MFSD10 – Major facilitator superfamily domain containing 10, Sus scrofa [A0A287BQE8]

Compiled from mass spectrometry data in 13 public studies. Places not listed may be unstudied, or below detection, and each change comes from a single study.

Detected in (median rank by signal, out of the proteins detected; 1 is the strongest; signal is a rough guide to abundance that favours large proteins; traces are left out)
  lung  rank 880 of 6100 (1 study)
  granulosa cells  rank 810 of 3100 (1 study)
  pancreatic ductal organoids  rank 1400 of 8300 (1 study)
  anterior pituitary cells  rank 1300 of 6400 (1 study)
  distal colon  rank 1200 of 3200 (1 study)
  pituitary gland  rank 2000 of 6400 (1 study)
  proximal colon  rank 1700 of 3500 (1 study)
  longissimus dorsi muscle  rank 2100 of 5100 (1 study)
  IPEC-J2 cells (Sus scrofa with Salmonella enterica)  rank 1400 of 2100 (1 study)
  pancreas  rank 2800 of 6500 (2 studies, 1800 to 3800)
  endometrium  rank 2600 of 5100 (1 study)
  lung  rank 2500 of 4600 (1 study)
  cecum  rank 2200 of 3500 (1 study)
  ileum  rank 2200 of 3300 (1 study)
  liver  rank 3600 of 5600 (1 study)